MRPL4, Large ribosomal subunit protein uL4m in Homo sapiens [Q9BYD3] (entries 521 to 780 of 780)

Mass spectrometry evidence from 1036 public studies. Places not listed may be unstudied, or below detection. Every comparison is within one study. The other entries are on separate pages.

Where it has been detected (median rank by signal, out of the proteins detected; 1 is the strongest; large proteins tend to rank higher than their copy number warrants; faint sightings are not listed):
- U937 cells	no. 3000 of 5800 (5 studies, 1900 to 4000)
- Caco-2 cells	no. 2800 of 5200 (5 studies, 920 to 3300)
- bone marrow mesenchymal stromal cells	no. 2700 of 4800 (2 studies, 2100 to 3400)
- Mono-Mac-6 cells	no. 3000 of 6000 (1 study)
- iPSC-derived cardioids	no. 2700 of 4600 (1 study)
- stem cell-derived cerebral organoids	no. 2900 of 5600 (1 study)
- tumor pericytes	no. 3000 of 5600 (1 study)
- kidney cortex	no. 2700 of 4600 (2 studies, 2100 to 3400)
- double-positive cells	no. 3000 of 5800 (1 study)
- gingival fibroblasts (Homo sapiens with Human alphaherpesvirus 1)	no. 2900 of 5200 (1 study)
- fibroblasts (Homo sapiens with human cytomegalovirus)	no. 3300 of 6600 (1 study)
- OVCAR-8 cells	no. 3100 of 6000 (3 studies, 570 to 3200)
- neurons	no. 3000 of 5800 (1 study)
- T cells	no. 2800 of 4800 (4 studies, 2600 to 3000)
- T-ALL cells	no. 3500 of 7500 (1 study)
- transplanted colon organoids	no. 2800 of 4700 (1 study)
- A549-hACE2 cells	no. 3300 of 6700 (1 study)
- MM6 cells	no. 3100 of 5900 (1 study)
- LOUCY cells	no. 2500 of 3600 (1 study)
- PL-21 cells	no. 3100 of 5700 (1 study)
- liver	no. 2900 of 5200 (8 studies, middle half 2300 to 3300)
- aortic smooth muscle cells	no. 3000 of 5300 (1 study)
- SET-2 cells	no. 3100 of 5900 (1 study)
- A549-hACE2 cells (Homo sapiens with Severe acute respiratory syndrome coronavirus 2)	no. 3400 of 6700 (1 study)
- Ishikawa cells	no. 3000 of 5400 (2 studies, 1800 to 4200)
- CD4+CCR6+ T cells	no. 2900 of 5000 (1 study)
- OKF6/TERT1 cells	no. 2600 of 4100 (1 study)
- Ewing sarcoma xenograft tumors (Homo sapiens with Mus musculus)	no. 3100 of 5600 (1 study)
- SNU-423 cells	no. 3400 of 6600 (1 study)
- KMS-34 cells	no. 2800 of 4700 (1 study)
- frontal cortex	no. 3000 of 5300 (2 studies, 2500 to 3600)
- Huh7 cells (Homo sapiens with SARS coronavirus)	no. 3400 of 6500 (1 study)
- RC-K8 cells	no. 3700 of 7800 (1 study)
- CaOV3 cells	no. 3000 of 5000 (1 study)
- HEL92.1.7 cells	no. 3200 of 5800 (1 study)
- RPTEC/TERT1 cells	no. 2700 of 4000 (1 study)
- SKM-1 cells	no. 3300 of 6000 (1 study)
- LNCaP AI cells	no. 3500 of 6700 (1 study)
- peripheral blood mononuclear cells	no. 3300 of 6100 (4 studies, 1800 to 4000)
- dental pulp stem cells	no. 2800 of 4400 (1 study)
- Capan-2 cells	no. 3000 of 4900 (1 study)
- osteoblasts	no. 3600 of 7100 (1 study)
- iPSC-derived midbrain progenitor cells	no. 3500 of 6700 (1 study)
- HPAF-II cells	no. 3000 of 4900 (1 study)
- Burkitt lymphoma tumor	no. 3000 of 4900 (1 study)
- AC16 cells (Homo sapiens with Severe acute respiratory syndrome coronavirus 2)	no. 2900 of 4400 (1 study)
- HFFF-TERT fibroblasts (Homo sapiens with Human betaherpesvirus 5)	no. 3600 of 7000 (2 studies, 3500 to 3700)
- OCI-AML2 cells	no. 3200 of 5200 (2 studies, 2900 to 3400)
- HFFF2 cells (Homo sapiens with Human betaherpesvirus 5)	no. 3600 of 6800 (1 study)
- HFFF2 cells	no. 3600 of 6700 (1 study)
- pelvis	no. 3300 of 5400 (1 study)
- differentiated neural progenitor cells	no. 3400 of 5900 (1 study)
- HCCLM3 cells	no. 3400 of 5800 (1 study)
- H9 embryonic stem cells	no. 3000 of 4600 (1 study)
- DAOY cells	no. 3400 of 5900 (2 studies, 2300 to 4600)
- placenta barrier model	no. 3800 of 7000 (1 study)
- synovial fibroblasts	no. 3500 of 6000 (1 study)
- KM12L4a cells	no. 3400 of 5600 (1 study)
- brain	no. 3400 of 5700 (2 studies, 3100 to 3800)
- ovarian clear cell carcinoma cells	no. 3600 of 6100 (1 study)
- cortical organoids	no. 3200 of 4900 (3 studies, 2500 to 3300)
- foreskin fibroblasts	no. 3300 of 5100 (2 studies, 1600 to 4900)
- skin	no. 3100 of 4700 (3 studies, 2000 to 3300)
- dentate gyrus	no. 3200 of 4900 (1 study)
- retinal pigment epithelium	no. 3900 of 7100 (1 study)
- HPNE cells	no. 3300 of 4900 (1 study)
- CD34+ hematopoietic stem/progenitor cells	no. 3900 of 7000 (1 study)
- mesangial cells	no. 3900 of 6800 (1 study)
- iPSC-derived cortical neurons	no. 3200 of 4600 (1 study)
- perirhinal cortex	no. 3300 of 4900 (1 study)
- HFFF-TERT fibroblasts (Homo sapiens with Vaccinia virus)	no. 3900 of 6900 (2 studies, 3100 to 4800)
- Merkel cell carcinoma xenograft tumor (Homo sapiens with Mus musculus)	no. 4900 of 11000 (1 study)
- HFFF-TERT fibroblasts	no. 4000 of 6900 (2 studies, 3100 to 4900)
- hippocampal graft (Homo sapiens with Mus musculus)	no. 4200 of 7600 (1 study)
- U1 cells (Homo sapiens with Human immunodeficiency virus 1)	no. 3900 of 6400 (1 study)
- NIH:OVCAR-3 cells	no. 3400 of 4900 (1 study)
- cerebral cortex	no. 3800 of 6100 (2 studies, 3600 to 4000)
- ES-2 cells	no. 3400 of 4800 (1 study)
- LX-2 cells	no. 4200 of 7300 (2 studies, 3900 to 4400)
- ARPE-19 cells	no. 4000 of 6600 (2 studies, 3000 to 4900)
- luminal progenitor cells	no. 3800 of 5800 (1 study)
- white matter	no. 4100 of 6900 (1 study)
- blastocyst	no. 3700 of 5800 (1 study)
- iPSC-derived neuronal cells	no. 4400 of 7600 (1 study)
- breast	no. 4100 of 6600 (2 studies, 3200 to 4900)
- TIG-3 cells	no. 4100 of 6700 (1 study)
- pelvis bone marrow	no. 3700 of 5500 (1 study)
- prefrontal cortex	no. 4700 of 8500 (1 study)
- HEL cells	no. 3800 of 5500 (1 study)
- synovial membrane	no. 4400 of 7000 (1 study)
- tumor	no. 4200 of 6200 (1 study)
- NCI-H1568 cells	no. 4500 of 7200 (1 study)
- pancreatic tumor	no. 4900 of 8200 (2 studies, 4800 to 4900)
- liver spheroids	no. 4100 of 5900 (1 study)
- kidney tubular epithelial cells	no. 5200 of 9200 (1 study)
- MFM223 and MDA-MB-231 cells	no. 4500 of 6900 (1 study)
- iPSC-derived astrocytes (Homo sapiens with JC polyomavirus)	no. 4800 of 7600 (1 study)
- NALM-6 cells	no. 5000 of 8100 (1 study)
- fibroblasts (Homo sapiens with Murine respirovirus)	no. 4700 of 7300 (1 study)
- SEM cells	no. 5000 of 8100 (1 study)
- thoracic aorta	no. 4600 of 6800 (1 study)
- urothelial cells	no. 4800 of 7500 (1 study)
- urothelial cells (Homo sapiens with BK polyomavirus)	no. 4800 of 7500 (1 study)
- embryoid bodies	no. 4900 of 7200 (1 study)
- KBM-7 cells	no. 5200 of 7500 (1 study)
- renal proximal tubular epithelial cells (Homo sapiens with BK polyomavirus)	no. 5200 of 7500 (1 study)

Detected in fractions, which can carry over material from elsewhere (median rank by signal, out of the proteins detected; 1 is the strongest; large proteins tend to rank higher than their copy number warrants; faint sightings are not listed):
- HEK293T cells, mitoribosomes	no. 14 of 580 (1 study)
- HEK293 cells, polysome fractions 11-20	no. 170 of 2300 (1 study)
- HEK293T cells, mitochondria	no. 190 of 2800 (3 studies, 190 to 240)
- K562 cells, mitochondria	no. 230 of 3100 (1 study)
- mammary epithelial cells, ribosomes	no. 120 of 880 (1 study)
- HEK293 cells, polysome fractions 9-10	no. 230 of 2900 (1 study)
- U2OS cells, mitochondrial membranes	no. 350 of 3600 (1 study)
- HCT116 cells, mitochondria	no. 270 of 1900 (2 studies, 270 to 280)
- HAP1 cells, mitochondria	no. 340 of 2700 (1 study)
- SH-SY5Y cells, mitochondria	no. 390 of 3000 (1 study)
- fibroblasts, mitochondria	no. 360 of 2300 (1 study)
- HEK293 cells, mitochondria	no. 400 of 2900 (5 studies, 71 to 1400)
- U2OS cells, mitochondria-enriched membranes	no. 490 of 3900 (1 study)
- dermal fibroblasts, extracellular matrix	no. 370 of 1400 (1 study)
- pancreatic cancer cell lines, nucleus	no. 540 of 2800 (1 study)
- MOLM-13 cells, mitochondria	no. 510 of 2100 (1 study)
- U2OS cells, mitochondria	no. 520 of 2100 (1 study)
- lung adenocarcinoma cell lines, membranes	no. 540 of 2200 (1 study)
- fibroblasts, mitochondria-enriched membranes	no. 670 of 3100 (1 study)
- induced pluripotent stem cells, mitochondria-enriched membranes	no. 700 of 3300 (1 study)
- K562 cells, mitochondria soluble fraction	no. 570 of 2200 (1 study)
- SK-N-AS cells, plasma membrane	no. 810 of 4400 (1 study)
- SH-SY5Y cells, extracellular neuromelanin-like granules	no. 540 of 1900 (1 study)
- HCT116 cells, nucleus	no. 810 of 4100 (2 studies, 620 to 1000)
- SK-N-BE(2)-C cells, plasma membrane	no. 940 of 4900 (1 study)
- iPSC-derived cardiac fibroblast matrix, decellularized extracellular matrix	no. 1100 of 5700 (1 study)
- SH-SY5Y cells, cell surface	no. 670 of 2300 (1 study)
- metastatic melanoma tissue, extracellular vesicles	no. 1200 of 6000 (1 study)
- PC-3 cells, extracellular vesicles	no. 970 of 3600 (1 study)
- BLaER1 cells, chromatin	no. 1100 of 4800 (1 study)
- glioblastoma cells, mitochondria-associated membranes	no. 1500 of 7500 (1 study)
- engineered vascular tissue, ECM-enriched extract (guanidine)	no. 1900 of 7800 (1 study)
- IMR-90 cells, insoluble fraction	no. 1900 of 7300 (1 study)
- fibroblasts, organelles	no. 2000 of 6700 (1 study)

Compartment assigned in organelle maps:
- mitochondrion	U2OS cells, Flp-In 293 cells, MRC-5 cells, HFFF2 cells, fibroblasts, liver, HEK293 cells, SGBS adipocytes, THP-1 cells, iNeurons, CFBE41o- cells, A549 cells

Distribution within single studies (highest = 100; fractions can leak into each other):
- RS4;11 cells cell surface 100, EBV B lymphoblastoid cells cell surface 79, BV-173 cells cell surface 48, SEM cells cell surface 34, down to KOPN-8 cells cell surface 13
- HL-60 cells 100, PLB-985 cells 59, MV4-11 cells 56, SIG-M5 cells 54, down to MM1 cells 29
- G-361 cells 100, SH-4 cells 90, SK-MEL-1 cells 81, SK-MEL-3 cells 73, down to RPMI-7951 cells 47
- KYSE-270 cells 100, SU.86.86 cells 91, TT cells 69, COR-L24 cells 45
- CAL-33 cells 100, HEK293T cells 94, SK-N-AS cells 67, Jurkat cells 41
- HepG2 cells 100, HuH-1 cells 69, HuH-6 cells 61, PLC/PRF/5 cells 52, down to SNU-387 cells 32
- MIA PaCa-2 cells 100, Panc 10.05 cells 93, SW1990 cells 87, HPAC cells 86, down to PANC-1 cells 22
- HepG2 cells 100, LNCaP cells 80, A549 cells 74, MCF7 cells 57, down to Jurkat cells 16
- HepG2 cells 100, HuH-1 cells 69, Huh-6 cells 61, PLC/PRF/5 cells 52, down to SNU-387 cells 32
- fractions of MDA-MB-231 cells: motile vesicles 100, blebbisomes 75, large extracellular vesicles 34, small extracellular vesicles 1

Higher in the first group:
- 6 Gy irradiation (48 h) vs untreated, in PBRM1 knockout cells [human 1BR3-hTERT immortalized fibroblasts]: 1.3-fold (n=2)
- BRAF-inhibitor-resistant A375R vs parental A375, both DMSO-treated [BRAF-inhibitor-resistant human A375R melanoma cells selected with PLX4032 vs human A375 melanoma cells]: 1.5-fold (n=4)
- adipogenic differentiation (14 days) vs undifferentiated [human bone marrow-derived mesenchymal stromal cells expanded in culture]: 2-fold (n=5)
- triple-negative breast tumor vs matched adjacent non-tumor tissue [surgically resected breast tissue from patients with triple-negative breast cancer]: 1.7-fold (n=9)
- rosiglitazone vs solvent control [adipocytes differentiated in culture from stromal vascular fraction cells of human subcutaneous adipose tissue]: 2.6-fold (n=7)
- BRG1 knockout after 8 months vs early time point [human HCT116 colorectal cancer cells]: 1.5-fold (n=2)
- MERS-CoV infection (24 h) vs mock [human Huh7 hepatoma cells]: 1.4-fold (n=3)
- iPSC 201B7 vs parental dermal fibroblasts [human induced pluripotent stem cells 201B7 vs human dermal fibroblasts HDF1388 in culture]: 1.8-fold (n=3)
- lesional psoriasis skin vs healthy control skin [laser-microdissected inner epidermis (excluding stratum corneum) of human skin biopsies]: 1.5-fold (n=8)
- day 60 vs day 5 of maturation, cTnC D65A mutant [human iPSC-derived cardiomyocytes]: 1.8-fold (n=3)
- day 13 of differentiation vs day 0 iPSCs [human Ff-I01 iPSCs differentiated into hepatocyte-like cells in 2D culture]: 1.3-fold (n=3)
- day 17 of differentiation vs day 0 iPSCs [human Ff-I01 iPSCs differentiated into hepatocyte-like cells in 2D culture]: 1.8-fold (n=2)
- activation for 6 h vs unstimulated [human Jurkat T cells]: 1.7-fold (n=3)
- activation for 18 h vs unstimulated [human Jurkat T cells]: 1.7-fold (n=3)
- pitavastatin (24 h) vs DMSO, in BRAF-inhibitor resistant cells [human K029A melanoma cells]: 1.3-fold (n=3)
- hepatocellular carcinoma tumor vs adjacent non-tumor tissue [liver tissue from patients with hepatocellular carcinoma]: 2.4-fold (n=124)
- lymphocyte-rich hepatocellular carcinoma vs adjacent normal tissue [formalin-fixed paraffin-embedded liver tissue from patients with hepatocellular carcinoma]: 2.7-fold (n=13)
- hepatocellular carcinoma tumor vs adjacent non-tumorous liver [immune cell-depleted cell pellets (tumor, hepatocyte and stromal cells) from liver tissue of patients with hepatocellular carcinoma]: 2.8-fold (n=29)
- LNCaP prostate cancer cells vs benign RWPE-1 cells, both in MEM [human LNCaP prostate cancer cells vs human RWPE-1 benign prostate epithelial cells]: 1.7-fold (n=3)
- 3T3-L1A-derived extracellular vesicles (2 µg/ml, 48 h) vs untreated [human MCF-7 breast cancer cells]: 2.2-fold (n=9)
- day 59 duct-like organoids vs day 13 pancreatic progenitors [pancreatic cells differentiated in vitro from human embryonic stem cell line HUES8]: 1.4-fold (n=3)
- CTCF degradation by IAA (48 h) vs untreated [human SEM B-cell acute lymphoblastic leukemia cells carrying an auxin-inducible degron on CTCF]: 1.6-fold (n=3)
- FB23-2 (8 µM, 24 h) vs DMSO [patient-derived SU-DIPGXIII diffuse midline glioma cells]: 1.6-fold (n=3)
- MVA infection with cytosine arabinoside (12 h) vs mock-infected (12 h) [PMA-differentiated human THP-1 macrophages]: 1.4-fold (n=2)

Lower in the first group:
- PeS-9 (4 µM, 48 h) vs DMSO vehicle [human 22Rv1 prostate cancer cells]: 1.7-fold (n=3)
- dBET6-resistant vs parental [human A1847 ovarian cancer cells]: 1.5-fold (n=4)
- LPS (24 h) vs untreated [differentiated polarized monolayers of human ARPE-19 cells]: 1.6-fold (n=3)
- IMT1 (24 h) vs untreated [cultured human cancer cells]: 2-fold (n=5)
- IMT1 (48 h) vs untreated [cultured human cancer cells]: 3.2-fold (n=5)
- IMT1 (96 h) vs untreated [cultured human cancer cells]: 3.5-fold (n=5)
- day 43 vs day 0 of differentiation [human cerebral organoids derived from stem cells]: 1.6-fold (n=4)
- day 70 vs day 0 of differentiation [human cerebral organoids derived from stem cells]: 1.9-fold (n=4)
- day 120 vs day 0 of differentiation [human cerebral organoids derived from stem cells]: 1.9-fold (n=4)
- cortical organoids (IDMA medium) vs undifferentiated iPSCs [10-week cortical organoids differentiated from human induced pluripotent stem cells vs human induced pluripotent stem cells (UCLiOO017-A-1 line)]: 2.2-fold (n=3)
- 20 µM berberine vs DMSO control [human DLD-1 colon cancer cells]: 3-fold (n=3, technical repeats)
- 40 µM berberine vs DMSO control [human DLD-1 colon cancer cells]: 3.2-fold (n=3, technical repeats)
- GC7 vs untreated [human DU145 prostate cancer cells]: 6.9-fold (n=3)
- 5 µM FRB44 vs untreated [patient-derived GNS166 glioma stem cells cultured as adherent neural stem cell cultures]: 1.7-fold (n=4)
- USP18 knockout vs wild type, both treated with IFN [human HAP1 cells]: 1.8-fold (n=3)
- MRPS31 knockout vs wild type [human HEK293 cells]: 1.6-fold (n=4)
- GTPBP8 knockout vs wild type [mitochondria isolated from human HEK293 cells]: 1.6-fold (n=3)
- COX6B1 knockout vs wild type [human HEK293 cells]: 2.3-fold (n=3)
- ATP5F1B knockout vs wild type [human HEK293 cells]: 2.1-fold (n=3)
- doxycycline-induced SPG7 E409Q vs uninduced (DMSO) [human HEK cells with inducible His-tagged SPG7]: 2.2-fold (n=5)
- chronic heat stress 39 °C for 4 days vs 37 °C, Hsp90α knockout [human HEK293T cells]: 1.9-fold (n=3)
- chronic heat stress 39 °C for 4 days vs 37 °C, Hsp90β knockout [human HEK293T cells]: 1.8-fold (n=3)
- day 12 of hepatogenic differentiation vs day 0 undifferentiated [human induced pluripotent stem cells undergoing hepatogenic differentiation]: 1.7-fold (n=4)
- HNF4A DNA-binding domain deletion vs wild type, at day 9 [hepatic progenitor cells (day 9 of differentiation) derived from human embryonic stem cells]: 1.8-fold (n=4)
- HNF4A DNA-binding domain deletion vs wild type, at day 16 [immature hepatocytes (day 16 of differentiation) derived from human embryonic stem cells]: 1.7-fold (n=4)
- 25 µM mitragynine (24 h) vs DMSO vehicle [human HT-29 colorectal adenocarcinoma cells]: 1.6-fold (n=5)
- 50 µM mitragynine (24 h) vs DMSO vehicle [human HT-29 colorectal adenocarcinoma cells]: 1.6-fold (n=5)
- ionizing radiation-induced senescence vs proliferating cells [human hTERT RPE-1 retinal pigment epithelial cells]: 1.5-fold (n=4)
- day 7 vs day 0 of differentiation [human imBMEP-A immortalized bone marrow erythroid progenitor cells]: 2.9-fold (n=8)
- hydrogen peroxide (2 h, lysed 24 h later) vs untreated [proliferative early-passage human IMR90 lung fibroblasts]: 1.8-fold (n=3)
- day 12 vs day 0 of neuronal differentiation [H9 human embryonic stem cells differentiating into induced neurons by NGN2 induction]: 1.4-fold (n=2)
- Crohn's disease vs healthy control [intestinal biopsies (ileum or colon) from newly diagnosed, treatment-naive patients and healthy controls]: 1.6-fold (n=67)
- day 28 of neuronal differentiation vs undifferentiated iPSCs [human KOLF2.1J iPSCs differentiated into neurons in culture]: 1.8-fold (n=5)
- chronic BRAF-inhibitor resistant vs parental, both DMSO-treated [human K029A melanoma cells]: 1.4-fold (n=3)
- MYLIP knockdown vs non-targeting control [lysosomes isolated by Lyso-IP from human K562 CRISPRi cells (total lysosomal extract)]: 1.4-fold (n=3)
- day 15 of differentiation vs day 0, wild type [human LUHMES cells differentiated towards neurons in culture]: 1.6-fold (n=3)
- TR-57 (150 nM, 48 h) vs DMSO vehicle [human MDA-MB-231 triple-negative breast cancer cells]: 2.9-fold (n=11)
- day 8 vs day 0 of neuronal induction, 2D culture [human ReNcell neural stem cells differentiated into neurons]: 1.3-fold (n=2)
- 10 µM TBBPA vs DMSO (8 days) [in vitro differentiated human SGBS adipocytes]: 2.8-fold (n=4)
- early-onset Alzheimer's disease vs age-matched cognitively unimpaired younger controls [post-mortem middle temporal lobe grey matter from human donors]: 1.6-fold (n=11)

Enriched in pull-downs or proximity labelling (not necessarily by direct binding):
- HA-ATL3 pull-down vs HA tag alone, mock-infected [anti-HA pull-downs from human A549 cells constitutively expressing HA-tagged proteins]: 4.7-fold (n=4)
- GFP-ELOF1 pull-down vs GFP alone, after UV [GFP pull-downs from chromatin-enriched fractions of human cells]: quantified only in ELOF1 UV (n=4)
- AMANZI G RNA pull-down vs sense control RNA pull-down [RNA pull-downs from nuclear extract of human cultured cells]: 2.1-fold (n=3)
- Sid bait pull-down vs resin without bait, untreated cells [Sid-bait resin pull-downs from human cultured cells]: quantified only in untreated, Sid (n=3)
- Sid bait pull-down vs resin without bait, monensin-treated cells [Sid-bait resin pull-downs from human cultured cells]: quantified only in monensin, Sid (n=3)
- CBX2 pull-down vs parental control [nuclear extract pull-downs from human diffuse midline glioma cells]: 3.1-fold (n=3)
- BirA*-ARGLU1 pull-down vs BirA* alone, both vehicle-treated [BioID streptavidin pull-downs of BirA*-ARGLU1 from human Flp-In T-REx 293 cells vs streptavidin pull-downs of BirA* control from human Flp-In T-REx 293 cells]: 72-fold (n=2)
- hnRNP U immunoprecipitation vs control IgG [immunoprecipitates from cytoplasmic extracts of human HCT116 cells]: quantified only in hnRNP U IP (n=4)
- DDX5 IP vs IgG IP, SINV-infected [anti-DDX5 immunoprecipitates from human HCT116 cells]: quantified only in SINV DDX5 (n=3)
- anti-p62 immunoprecipitation vs IgG control, tetrasomy 5 cells with bafilomycin A1 [immunoprecipitates from human HCT116 colon carcinoma cells]: quantified only in 5/4 p62 BafA1 (n=4)
- PTBP1 decoy oligonucleotide pull-down vs scrambled oligonucleotide pull-down [biotinylated RNA oligonucleotide pull-downs from nuclear extract of human HEK293 cells]: 2.3-fold (n=3)
- MTS-APEX2 labelling pull-down vs negative control [streptavidin pull-downs of biotin-labelled proteins from human HEK293 cells expressing mitochondrial matrix-targeted APEX2]: quantified only in MTS-APEX2 (n=3)
- NDUFAB1-FLAG pull-down vs wild-type control pull-down [anti-FLAG pull-downs from human HEK293T cells]: 3.3-fold (n=3)
- GTPBP5::FLAG pull-down vs control HEK293T FLAG pull-down [anti-FLAG pull-downs from mitochondria of human HEK293T Flp-In T-REx cells]: 15-fold (n=2)
- H1.2 pull-down vs empty beads [Strep-Tactin pull-downs from human HEK293T cell lysate]: 94-fold (n=3)
- full-length HA-NS1 (PR8, S103/I106, G184) pull-down vs untransfected control [anti-HA pull-downs from human HEK293T cells]: quantified only in NS1 R/SI/G (n=4)
- Flag-YTHDC1 pull-down vs empty vector pull-down [anti-FLAG pull-downs from human HEK293T cells]: 5.8-fold (n=3)
- HA-tagged IGF2BP2 pull-down vs empty-vector control pull-down, mock-infected [anti-HA pull-downs from human Huh7.5 hepatoma cells]: quantified only in IGF2BP2 mock (n=5)
- HA-tagged IGF2BP2 pull-down vs empty-vector control pull-down, Zika virus-infected [anti-HA pull-downs from human Huh7.5 hepatoma cells]: quantified only in IGF2BP2 ZIKV (n=5)
- AS25 monobody pull-down vs HA4 Y87A control monobody pull-down [streptavidin pull-downs with biotinylated monobodies from human K562 cell lysate]: quantified only in AS25 (n=3)
- HOTAIR probe pull-down vs LacZ probe pull-down [ChIRP pull-downs with HOTAIR probes from UV-crosslinked human MCF7 cells vs ChIRP pull-downs with LacZ control probes from UV-crosslinked human MCF7 cells]: quantified only in HOTAIR (n=3)
- TRIM24 pull-down vs IgG [RIME pull-downs from human MCF-7 cells]: quantified only in MCF-7 TRIM24 (n=4)
- ERα pull-down vs IgG, both DMSO-treated [RIME pull-downs from human MCF-7 cells]: quantified only in ER DMSO (n=4)
- ERα pull-down vs IgG, both dTRIM24-treated [RIME pull-downs from human MCF-7 cells]: quantified only in ER dTRIM24 (n=4)
- anti-ER pull-down vs rabbit IgG, both DMSO-treated [RIME pull-downs from human MCF7 cells]: 2.5-fold (n=4)
- anti-ER pull-down vs rabbit IgG, both Nutlin-treated [RIME pull-downs from human MCF7 cells]: 2.9-fold (n=4)
- SRSF7-GFP pull-down vs GFP alone, both with DMSO-free untreated cells [anti-GFP pull-downs from human MDA-MB-231 cells expressing SRSF7-GFP vs anti-GFP pull-downs from human MDA-MB-231 cells expressing GFP]: 3.4-fold (n=4)
- CXXC1 pull-down vs IgG control [anti-IgG, anti-CXXC1 and anti-SETD1 immunoprecipitations from human multiple myeloma cells]: 3.3-fold (n=4)
- nuclear HSL immunoprecipitation vs IgG control [nuclear anti-HSL immunoprecipitates from human preadipocytes vs nuclear anti-IgG immunoprecipitates from human preadipocytes]: quantified only in HSL IP (n=3)
- Flag-VHL pull-down vs control pull-down [anti-FLAG pull-downs from human RCC4 cells]: quantified only in Flag-VHL (n=3)
- NS5 BioID vs negative control [BioID proximity-labelled proteins from human T-REx HEK293 cells]: 7.3-fold (n=4)
- GFP-FAM111A wild type with doxycycline vs no doxycycline [GFP-Trap pull-downs from human U2OS cells with doxycycline-inducible GFP-FAM111 constructs]: quantified only in FAM111A WT (n=3)
- G3BP1-APEX vs NES-APEX pull-down, both with QUMA-1 and arsenate stress [streptavidin pull-downs of APEX-biotinylated proteins from tetracycline-induced human U2OS cells under sodium arsenate stress]: 2.2-fold (n=4)

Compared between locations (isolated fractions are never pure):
- late vs early endosomes, infected without amphotericin B [Homo sapiens A549 cells]: 1.7-fold higher (n=3)
- membrane/organelle fraction vs cytosol, resting cells [Homo sapiens CD4+ T cells]: 2.7-fold higher (n=3)
- foreskin fibroblasts vs HS980 embryonic stem cells [Homo sapiens]: 1.4-fold lower (n=3)
- nuclear vs cytoplasmic fraction, mock-infected [Homo sapiens foreskin fibroblasts]: 2.3-fold lower (n=3)
- HCT116 vs HCT15 cells, both with BSA vehicle [Homo sapiens]: 1.6-fold higher (n=6)
- nuclear fraction vs cytoplasmic fraction [Homo sapiens HEK293F cells]: 1.9-fold higher (n=4)
- HepG2 cells vs PH5CH hepatocytes [Homo sapiens]: 1.9-fold higher (n=3)
- neurites vs somata, wild-type ZNF804A [Homo sapiens iPSC-derived cortical neurons]: 1.5-fold lower (n=5)
- KURAMOCHI vs NIHOVCAR3 cells [Homo sapiens]: 1.8-fold higher (n=6)
- MoVes vs small EVs [extracellular vesicles from human MDA-MB-231 breast cancer cells]: 72-fold higher (n=3)
- PC3 vs 22RV1 cells, both vehicle controls in full medium [Homo sapiens]: 2.2-fold lower (n=2)

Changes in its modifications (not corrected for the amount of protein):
- S40 phosphorylation (Q9BYD3): DYRK1A(WT)-SFB overexpression vs parental [human RPE-1 retinal pigment epithelial cells]: 1.5-fold higher (n=4)